Protein content of gravity-flow-isolated extracellular vesicles from adult Fasciola hepatica [1-269 of 538]

Adult liver flukes (Fasciola hepatica), collected from the livers of infected sheep, were kept for five hours in culture medium, and the products they released were cleared of debris by low-speed centrifugation. Extracellular vesicles were then recovered from this material without ultracentrifugation: the liquid was driven by gravity through a dialysis membrane with a very large pore size and then passed through a 0.2 µm filter. Vesicles released by parasitic worms are thought to carry molecules that shape the host's immune response, which is why their cargo is of interest for vaccine and immunotherapy research.

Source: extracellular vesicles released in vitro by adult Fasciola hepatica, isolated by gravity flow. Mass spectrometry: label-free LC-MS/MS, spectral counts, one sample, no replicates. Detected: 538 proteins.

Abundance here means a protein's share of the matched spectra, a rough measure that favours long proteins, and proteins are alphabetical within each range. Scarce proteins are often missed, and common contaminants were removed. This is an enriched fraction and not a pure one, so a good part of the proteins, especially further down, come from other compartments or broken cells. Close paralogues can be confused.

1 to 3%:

| gene | accession | name |
| --- | --- | --- |
| D915_000973 | A0A4E0RXP6 | Myoferlin |
| D915_002812 | A0A4E0RVE7 | Leucine aminopeptidase (M17 family) |
| D915_003628 | A0A4E0S279 | Otoferlin |
| D915_005937 | A0A4E0RBC1 | Merlin/moesin/ezrin/radixin |
| D915_006038 | A0A4E0RX62 | Programmed cell death 6-interacting protein |
| D915_007347 | A0A4E0RJS6 | Multidrug resistance protein 2 |
| D915_008291 | A0A4E0R4A4 | Carbonic anhydrase |
| D915_008838 | A0A4E0R2E0 | ATP-binding cassette sub-family D member 4 |
| HSP70 | B1NI98 | Heat shock protein 70 |

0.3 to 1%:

| gene name | accession | protein |
| --- | --- | --- |
| A0A410SPA4 | A0A410SPA4 | Glutathione S-transferase omega class 2 |
| A0A7D5ZZ66 | A0A7D5ZZ66 | Serpin 3 |
| beta-tub2 | B0RZ77 | Tubulin beta chain |
| D915_000563 | A0A4E0RNQ1 | phosphoenolpyruvate carboxykinase (GTP) |
| D915_000577 | A0A4E0RNQ8 | Phosphotransferase |
| D915_000674 | A0A4E0RJT9 | Calpain-B |
| D915_000900 | A0A4E0S3V9 | Anoctamin |
| D915_000997 | A0A4E0S3V8 | Annexin |
| D915_001064 | A0A4E0RJ38 | ATP-binding cassette sub-family B member |
| D915_001139 | A0A4E0RJQ9 | Transient receptor potential cation channel subfamily M member 2 |
| D915_001141 | A0A4E0RIW6 | Vacuolar protein-sorting-associated protein 4 |
| D915_001201 | A0A4E0RQ92 | Prostaglandin-H2 D-isomerase |
| D915_001347 | A0A4E0RM90 | T-cell immunomodulatory protein |
| D915_001440 | A0A4E0S3I2 | CUB domain-containing protein |
| D915_001584 | A0A4E0RYY9 | Trematode PH-like domain-containing protein |
| D915_001731 | A0A4E0S3H1 | Phosphodiesterase-nucleotide pyrophosphatase |
| D915_001928 | A0A4E0RKW8 | Sodium-coupled neutral amino acid transporter 9 |
| D915_002216 | A0A4E0RDV7 | Vesicle-associated membrane protein 7 |
| D915_002889 | A0A4E0RFB1 | Annexin |
| D915_002985 | A0A2H1CL77 | Synaptotagmin-2 |
| D915_003015 | A0A4E0S190 | Phospholipid-transporting ATPase |
| D915_003086 | A0A4E0S0Z4 | Annexin |
| D915_003212 | A0A4E0RIJ6 | Xaa-Pro dipeptidase |
| D915_003354 | A0A4E0RGQ0 | DNA damage checkpoint protein rad24 |
| D915_003458 | A0A4E0RFL8 | Phospholipid-transporting ATPase |
| D915_003559 | A0A4E0RDX9 | PDZ domain-containing protein |
| D915_003598 | A0A2H1CIA4 | Retinaldehyde binding protein |
| D915_003607 | A0A4E0RUA2 | Synaptosomal-associated protein 25 |
| D915_003729 | A0A4E0RVH8 | Thioredoxin peroxidase |
| D915_003906 | A0A4E0RZV1 | CUB domain-containing protein |
| D915_003994 | A0A4E0R8Y4 | DM9 domain-containing protein |
| D915_004108 | A0A4E0RCT2 | Malic enzyme |
| D915_004263 | A0A2H1C5M7 | Uncharacterized protein |
| D915_004302 | A0A4E0RF41 | Uncharacterized protein |
| D915_004496 | A0A4E0RTP8 | Sodium/potassium-transporting ATPase subunit alpha |
| D915_004510 | A0A4E0RB70 | Charged multivesicular body protein 2a |
| D915_004563 | A0A4E0RE35 | Universal stress protein |
| D915_004572 | A0A2H1CDS8 | Receptor Mediated Endocytosis family member |
| D915_004592 | A0A2H1CH07 | Rab-protein 8 |
| D915_004622 | A0A4E0S197 | SCP domain-containing protein |
| D915_005119 | A0A4E0R5H0 | S-syntaxin |
| D915_005208 | A0A2H1CA34 | Stress response protein nhaX |
| D915_005316 | A0A2H1CBH2 | Glucose transporter |
| D915_005499 | A0A4E0RSZ7 | Acid sphingomyelinase phosphodiesterase 3a |
| D915_005898 | A0A4E0R869 | Alpha actinin sarcomeric |
| D915_006213 | A0A4E0RRJ1 | Dipeptidyl peptidase 2 |
| D915_006240 | A0A4E0RQN5 | Uncharacterized protein |
| D915_006521 | A0A4E0R6V9 | CUB domain-containing protein |
| D915_006539 | A0A4E0RA79 | ATP binding cassette subfamily B MDR TAP |
| D915_006907 | A0A4E0R3D7 | BRO1 domain and CAAX motif containing |
| D915_006992 | A0A4E0R5J1 | non-specific serine/threonine protein kinase |
| D915_006997 | A0A4E0RWL4 | IST1 homolog |
| D915_007003 | A0A4E0RZC0 | Annexin |
| D915_007121 | A0A4E0RYW8 | Glioma pathogenesis protein 1 |
| D915_007241 | A0A2H1C3P3 | 14-3-3 protein gamma subtype |
| D915_007309 | A0A4E0R247 | Receptor Mediated Endocytosis |
| D915_007343 | A0A2H1C3K8 | Uncharacterized protein |
| D915_007443 | A0A4E0QZ96 | Cytoplasmic type actin 1 |
| D915_007478 | A0A4E0R1D9 | E3 ubiquitin-protein ligase |
| D915_007681 | A0A4E0R4E4 | ATP binding cassette subfamily B MDR TAP |
| D915_007734 | A0A4E0RYM6 | Retinol dehydrogenase 12 |
| D915_008102 | A0A4E0R492 | Heat shock 70 kDa protein 4 |
| D915_008462 | A0A4E0RIK4 | Vacuolar protein sorting-associated protein VTA1 |
| D915_008636 | A0A4E0QYM4 | Tyrosine 3-monooxygenase/tryptophan 5-monooxygenase activation protein theta polypeptide |
| D915_008863 | A0A4E0R229 | CD59-like protein |
| D915_008934 | A0A2H1BWY6 | Glyceraldehyde-3-phosphate dehydrogenase |
| D915_009444 | A0A2H1BXU1 | Polyubiquitin-B |
| D915_009732 | A0A2H1BV14 | Rho GDP dissociation inhibitor |
| D915_010177 | A0A4E0QVP0 | VIT domain-containing protein |
| D915_010349 | A0A2H1BS07 | CUB domain-containing protein |
| D915_010447 | A0A4E0RVU3 | Fructose-bisphosphate aldolase |
| D915_010892 | A0A4E0QT09 | Heat shock cognate protein HSP 90-beta |
| eno | B3CJ61 | Enolase |
| FHB240107_LOCUS8479 | A0ABC9HHZ9 | PB1 domain-containing protein |
| P30112 | P30112 | Glutathione S-transferase class-mu 26 kDa isozyme 51 |
| trx | Q9U1G7 | Thioredoxin |

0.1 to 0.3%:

| gene | accession | description |
| --- | --- | --- |
| A0A7D6A027 | A0A7D6A027 | Serpin 1 |
| alpha-tub3 | B0RZ73 | Tubulin alpha chain |
| CL1 | Q7JNQ9 | Secreted cathepsin L 1 |
| CL2 | A5Z1V3 | Secreted cathepsin L2 |
| D915_000062 | A0A2H1CXP3 | Placenta-specificprotein 8 protein |
| D915_000149 | A0A4E0S3J3 | Band 3 anion transport protein |
| D915_000174 | A0A4E0RKP4 | Uncharacterized protein |
| D915_000253 | A0A4E0RLQ8 | Dynein light chain |
| D915_000324 | A0A4E0S3F8 | SH3 domain-binding protein 1 |
| D915_000499 | A0A4E0RNT7 | Cofilin actophorin |
| D915_000506 | A0A2H1CY76 | Trematode PH-like domain-containing protein |
| D915_000631 | A0A4E0RNM1 | RAP1B member of RAS oncogene family |
| D915_000689 | A0A4E0RXX7 | CUB domain-containing protein |
| D915_000724 | A0A4E0RLU6 | Niemann-Pick C1 protein |
| D915_000766 | A0A4E0RKK4 | long-chain-fatty-acid--CoA ligase |
| D915_000797 | A0A2H1CUX4 | Uncharacterized protein |
| D915_000833 | A0A4E0RHZ7 | Alpha-tocopherol transfer protein |
| D915_000876 | A0A4E0RJ90 | Sh3-containing grb2 protein 1 (Endophilin II) |
| D915_000902 | A0A2H1CU73 | Actin alpha anomalous |
| D915_000960 | A0A4E0RXQ2 | Gamma-soluble NSF attachment protein |
| D915_001001 | A0A2H1CU16 | Actin regulatory protein CAP-G |
| D915_001055 | A0A4E0RMW0 | cAMP-dependent protein kinase type II regulatory subunit |
| D915_001069 | A0A4E0RK57 | Carboxypeptidase |
| D915_001138 | A0A4E0RQB9 | Adaptor protein pacsin |
| D915_001249 | A0A4E0RG70 | Rab GDP dissociation inhibitor |
| D915_001317 | A0A4E0RJF7 | small monomeric GTPase |
| D915_001348 | A0A4E0S2N8 | High affinity cationic amino acid transporter 1 |
| D915_001356 | A0A4E0S2L7 | Sodium/potassium-transporting ATPase subunit beta-3 |
| D915_001410 | A0A4E0RM00 | Ras-related protein Rab-13 |
| D915_001441 | A0A4E0RLJ1 | CUB domain-containing protein |
| D915_001956 | A0A4E0RWJ1 | Tetraspanin-CD63 receptor |
| D915_001963 | A0A4E0S286 | Pcd6 interacting protein |
| D915_002121 | A0A4E0RKT4 | DM9 domain-containing protein |
| D915_002143 | A0A4E0RH11 | Prostamide/prostaglandin F synthase |
| D915_002155 | A0A2H1CPB2 | Major egg antigen |
| D915_002224 | A0A4E0RW83 | Hemoglobinase |
| D915_002288 | A0A4E0RLL5 | Retinaldehyde dehydrogenase type 2 |
| D915_002597 | A0A4E0RCZ7 | Phosphoglycerate kinase |
| D915_002661 | A0A2H1CJY6 | Fatty-acid amide hydrolase 1 |
| D915_002740 | A0A4E0RFH1 | Beta-soluble NSF attachment protein isoform B |
| D915_002776 | A0A4E0RVJ0 | V-ral simian leukemia viral oncogene B (Ras GTP binding protein) |
| D915_002781 | A0A4E0RF84 | RAB3C member RAS oncogene family |
| D915_002911 | A0A4E0RX64 | DM14 domain-containing protein |
| D915_002929 | A0A4E0RC47 | Coronin |
| D915_002984 | A0A2H1CLA5 | Synaptotagmin-2 |
| D915_003019 | A0A4E0RBR4 | Glutamate dehydrogenase |
| D915_003104 | A0A4E0RED5 | Ras C3 botulinum toxin substrate 1 |
| D915_003183 | A0A1C8F9S1 | CaBP1 |
| D915_003196 | A0A4E0RJ08 | Aspartyl aminopeptidase |
| D915_003268 | A0A2H1CJ52 | transketolase |
| D915_003281 | A0A4E0RHS8 | Filamin-A |
| D915_003289 | A0A4E0RUF8 | Autophagy-related protein 9 |
| D915_003308 | A0A2H1CLW2 | Superoxide dismutase |
| D915_003335 | A0A2H1CKY1 | Ras-related protein Rab-13 |
| D915_003344 | A0A2H1CJ88 | Globin-3 |
| D915_003637 | A0A4E0RUN6 | L-plastin |
| D915_003670 | A0A4E0RHR7 | Ras-related protein Rab-25 |
| D915_003688 | A0A2H1CI25 | L-lactate dehydrogenase |
| D915_003761 | A0A4E0RDJ6 | Cation-transporting ATPase |
| D915_003905 | A0A2H1CFL7 | Uncharacterized protein |
| D915_004013 | A0A4E0RFD5 | non-specific serine/threonine protein kinase |
| D915_004022 | A0A4E0RZX0 | T-complex protein 1 subunit theta |
| D915_004076 | A0A2H1CGR4 | DnaJ like protein subfamily A member 1 |
| D915_004089 | A0A4E0RZZ4 | Syntenin-1 |
| D915_004124 | A0A4E0RTX9 | Tetraspanin-1 |
| D915_004276 | A0A4E0RUT1 | Serpin |
| D915_004279 | A0A4E0S1S7 | Vesicle-fusing ATPase |
| D915_004300 | A0A4E0RUZ6 | Synaptotagmin 4 |
| D915_004303 | A0A4E0RDY1 | Uncharacterized protein |
| D915_004345 | A0A2H1CF15 | Malate dehydrogenase |
| D915_004397 | A0A4E0RZH4 | Eukaryotic translation initiation factor 5A |
| D915_004403 | A0A4E0RDG5 | Fructose-bisphosphate aldolase |
| D915_004539 | A0A4E0S1I9 | Ubiquitin protein ligase BRE1 |
| D915_004595 | A0A4E0RBD7 | Charged multivesicular body protein 1 |
| D915_004615 | A0A4E0S1G4 | Triosephosphate isomerase |
| D915_004672 | A0A4E0R7K2 | Vacuolar sorting protein/ubiquitin receptor vps23 |
| D915_004684 | A0A4E0S1H8 | Cell division control protein 42 |
| D915_004712 | A0A4E0S1H3 | Uncharacterized protein |
| D915_004794 | A0A4E0R720 | Riboflavin transporter |
| D915_004818 | A0A4E0RDE9 | Lysosome-associated membrane glycoprotein |
| D915_004833 | A0A4E0RDJ9 | EF-hand domain-containing protein |
| D915_004927 | A0A4E0RAZ6 | Protein phosphatase 1 regulatory subunit 16A |
| D915_004963 | A0A4E0RDG1 | small monomeric GTPase |
| D915_005062 | A0A4E0R6U0 | Tegumental protein |
| D915_005063 | A0A4E0S186 | Uncharacterized protein |
| D915_005077 | A0A4E0RAG2 | ZZ-type domain-containing protein |
| D915_005137 | A0A4E0R603 | V-type proton ATPase subunit a |
| D915_005184 | A0A4E0R767 | Cytosolic ca2+-dependent cysteine protease calpain |
| D915_005384 | A0A4E0S0J0 | Charged multivesicular body protein 2b |
| D915_005471 | A0A4E0RBX3 | Propionyl-CoA carboxylase beta chain, mitochondrial |
| D915_005501 | A0A4E0R5E0 | Vacuolar protein-sorting-associated protein 36 |
| D915_005516 | A0A4E0RBR6 | Purine nucleoside phosphorylase |
| D915_005906 | A0A2H1C7W3 | STAM-binding protein A |
| D915_005908 | A0A4E0R8X2 | Galectin domain-containing protein |
| D915_005938 | A0A4E0RXZ9 | Protein EFR3 B |
| D915_005957 | A0A4E0R4T4 | Cathepsin B-like cysteine proteinase |
| D915_005958 | A0A4E0S045 | Cathepsin B-like cysteine proteinase |
| D915_005998 | A0A4E0R982 | CUB domain-containing protein |
| D915_006172 | A0A2H1C5U3 | Heterotrimeric guanine nucleotide-binding protein beta subunit |
| D915_006251 | A0A4E0R7S1 | Palmitoyltransferase |
| D915_006346 | A0A2H1C710 | ATP-binding cassette sub-family F member 1 |
| D915_006364 | A0A4E0RR26 | Phospholipid scramblase |
| D915_006397 | A0A4E0R7N2 | Lysosome-associated membrane glycoprotein 5 |
| D915_006459 | A0A4E0R737 | V-type proton ATPase subunit |
| D915_006595 | A0A4E0R3Z6 | RAB2B member RAS oncogene family |
| D915_006617 | A0A4E0R8U5 | Arp2/3 complex 34 kDa subunit |
| D915_006642 | A0A2H1C7F2 | Fructose-bisphosphate aldolase |
| D915_006677 | A0A4E0R9W8 | E1 ubiquitin-activating enzyme |
| D915_006772 | A0A4E0R5N3 | Syntaxin-binding protein 1 |
| D915_006866 | A0A4E0R2L8 | Lengsin |
| D915_006891 | A0A2H1C3Q6 | Cytoplasmic actin |
| D915_006940 | A0A4E0RPA5 | RNA helicase |
| D915_007071 | A0A4E0R2G7 | Uncharacterized protein |
| D915_007348 | A0A2H1C3S5 | Ribosomal-protein-alanine acetyltransferase |
| D915_007476 | A0A4E0RLY9 | HECT-type E3 ubiquitin transferase |
| D915_007503 | A0A4E0R355 | Leukotriene A-4 hydrolase |
| D915_007516 | A0A2H1C1M1 | Elongation FacTor |
| D915_007534 | A0A4E0RLB3 | Gill-specific calpain |
| D915_007566 | A0A4E0RVU9 | adenylate kinase |
| D915_007669 | A0A4E0R3U8 | 14-3-3 protein epsilon |
| D915_007678 | A0A4E0R0T4 | Leishmanolysin-like peptidase |
| D915_007722 | A0A4E0R592 | MHD domain-containing protein |
| D915_007742 | A0A4E0R377 | Synaptobrevin YKT6-B |
| D915_007889 | A0A4E0R224 | glycerol kinase |
| D915_007918 | A0A4E0R4C1 | ADP-ribosylation factor 6 |
| D915_007977 | A0A4E0RIP8 | glutathione transferase |
| D915_008000 | A0A4E0RKR3 | Aspartate aminotransferase |
| D915_008042 | A0A4E0R0D1 | Sodium-coupled monocarboxylate transporter 2 |
| D915_008045 | A0A2H1C281 | Cathepsin B-like cysteine proteinase |
| D915_008113 | A0A4E0R3E5 | vesicle-fusing ATPase |
| D915_008120 | A0A2H1C006 | Severin |
| D915_008121 | A0A4E0RY86 | von Willebrand factor A domain-containing protein 5A |
| D915_008270 | A0A4E0R3L8 | Uncharacterized protein |
| D915_008315 | A0A4E0RXX0 | Nascent polypeptide-associated complex alpha polypeptide |
| D915_008327 | A0A4E0QZF1 | T-complex protein 1 subunit beta |
| D915_008330 | A0A4E0QZU2 | Endophilin-B1 |
| D915_008358 | A0A4E0R406 | Random slug protein 5 |
| D915_008417 | A0A4E0RIZ2 | P-loop containing nucleoside triphosphate hydrolase |
| D915_008547 | A0A2H1BY32 | Nucleoside diphosphate kinase |
| D915_008605 | A0A4E0RU00 | Na(+)/H(+) exchange regulatory cofactor NHE-RF |
| D915_008719 | A0A4E0RXJ5 | Tetratricopeptide repeat protein 39A |
| D915_008871 | A0A4E0QYB1 | ADP-ribosylation factor |
| D915_008989 | A0A4E0RXD8 | Williams-beuren syndrome critical region protein |
| D915_009023 | A0A2H1BWW3 | Heat shock protein kDa |
| D915_009088 | A0A4E0R281 | Adenylyl cyclase-associated protein 2 isoform X2 |
| D915_009307 | A0A4E0QYI7 | Guanine nucleotide-binding protein Rho |
| D915_009335 | A0A2H1BVZ9 | Stefin-1 |
| D915_010013 | A0A4E0QWF0 | ADP-ribosylhydrolase ARH3 |
| D915_010162 | A0A4E0QW77 | Charged multivesicular body protein 5 |
| D915_010432 | A0A4E0RUZ9 | Polyubiquitin-C |
| D915_010555 | A0A4E0R9L7 | Pleckstrin domain-containing family B member 2 |
| D915_010559 | A0A4E0QTR4 | Tetraspanin |
| D915_010599 | A0A4E0R9M5 | Aminopeptidase W07G4.4 |
| D915_010914 | A0A4E0QUC0 | Translation elongation factor 1-alpha |
| D915_010968 | A0A2H1BSG0 | Charged multivesicular body protein 1 |
| D915_011189 | A0A2H1BR79 | Rab protein 7 |
| D915_011226 | A0A2H1BU68 | Translationally controlled tumor-associated |
| I6U578 | I6U578 | CaBP4 |
| Q7M4G1 | Q7M4G1 | Fatty acid-binding protein type 2 |
| Q9U1G6 | Q9U1G6 | Fatty acid-binding protein type 3 |

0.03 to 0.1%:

| gene | accession | protein |
| --- | --- | --- |
| D915_000254 | A0A2H1CWW1 | Dynein light chain |
| D915_000927 | A0A4E0S2T2 | Programmed cell death protein 6 |
| D915_001305 | A0A4E0RXA0 | C2 domain-containing protein |
| D915_002042 | A0A4E0RL21 | Beta thymosin |
| D915_003459 | A0A2H1CI87 | Elongin-C |
| D915_004130 | A0A4E0RZR0 | Phospholipid-transporting ATPase |
| D915_004173 | A0A4E0RU34 | Cyclin-Y |
| D915_004361 | A0A2H1CF89 | Retinol dehydrogenase 12 |
| D915_004575 | A0A4E0RBR7 | thioredoxin-disulfide reductase (NADPH) |
| D915_004925 | A0A4E0R6S5 | Vacuolar proton pump subunit B |
| D915_005091 | A0A4E0RC78 | Member Ras oncogene family RAB18A |
| D915_005996 | A0A4E0R8H5 | Phospholipase |
| D915_006097 | A0A4E0R825 | 6-phosphogluconate dehydrogenase, decarboxylating |
| D915_006181 | A0A4E0RR91 | DH domain-containing protein |
| D915_006367 | A0A4E0RNX6 | Charged multivesicular body protein 4Ba |
| D915_006630 | A0A4E0RP37 | Peptidoglycan recognition protein family domain-containing protein |
| D915_007859 | A0A4E0R1X0 | Rho GTP binding protein RhoG |
| D915_008390 | A0A2H1BYH7 | Cytidine deaminase |
| D915_008500 | A0A4E0RXQ8 | V-type proton ATPase subunit S1/VOA1 transmembrane domain-containing protein |
| D915_008527 | A0A2H1C079 | Regulator of microtubule dynamics protein 1 |
| D915_008997 | A0A4E0RGI9 | Uncharacterized protein |
| D915_009191 | A0A4E0R1G1 | CUB domain-containing protein |
| D915_009836 | A0A4E0QWI1 | Flotillin |
| D915_010777 | A0A4E0QTM3 | DnaJ subfamily B member 4 |

Much of the top of the list is machinery for vesicle budding and membrane remodelling, typical of extracellular vesicles: programmed cell death 6-interacting protein (ALIX), IST1, VPS4, CHMP2a and a BRO1-domain protein of the ESCRT pathway, several annexins, an ezrin/radixin/moesin-family protein, and the ferlins myoferlin and otoferlin. Large membrane transporters such as multidrug resistance and other ABC proteins also rank high, and spectral counting tends to favour large proteins. Values are each protein's share of the sample's spectra from technical replicate runs, not absolute amounts.